**Short-chain fatty acids in human stool from a Hirschsprung-associated enterocolitis study**

Stool from patients was analysed by gas chromatography–mass spectrometry for short-chain fatty acids, the main products of bacterial fermentation of dietary fibre in the gut. The study was designed to look for links between stool short-chain fatty acid content and a history of Hirschsprung-associated enterocolitis, an inflammatory complication of Hirschsprung disease, in which nerve cells are missing from part of the bowel. Samples from all groups are combined here.

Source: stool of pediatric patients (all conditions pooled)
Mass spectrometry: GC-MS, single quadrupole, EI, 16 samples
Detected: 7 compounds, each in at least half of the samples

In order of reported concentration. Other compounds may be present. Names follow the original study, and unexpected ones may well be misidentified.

| Name | Seen in |
| --- | --- |
| Acetic acid | 15/16 |
| Propionic acid | 15/16 |
| Butyric acid | 15/16 |
| Valeric acid | 14/16 |
| Isobutyric acid | 13/16 |
| Isovaleric acid | 11/16 |
| Hexanoic acid | 11/16 |

Acetic acid leads, followed by propionic and butyric acids at similar levels, the usual ordering for human stool. The branched-chain acids isobutyric and isovaleric acid, which come mainly from bacterial breakdown of the amino acids valine and leucine, are minor components, as are valeric and hexanoic acids.